## Drosophila melanogaster Ugt36D1 (UDP-glucuronosyltransferase) [Q9VJ46]

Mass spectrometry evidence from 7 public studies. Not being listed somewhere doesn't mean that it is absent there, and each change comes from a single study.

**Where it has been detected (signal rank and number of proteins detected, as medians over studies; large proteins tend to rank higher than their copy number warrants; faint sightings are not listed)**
  whole body	#680 of 4300 (2 studies, 360 to 1000)
  flight muscle	#820 of 2200 (1 study)
  testis	#1400 of 5700 (1 study)
  prepupa	#1900 of 6900 (1 study)

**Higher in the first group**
  fat body of third instar Drosophila melanogaster larvae | POLγ exonuclease-deficient mtDNA mutator vs tamas wild-type control | 2.9× (n=4)

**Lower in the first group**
  wing imaginal discs of third-instar larvae of Drosophila melanogaster | RpS3 heterozygous mutant vs wild type | 2.5× (n=3)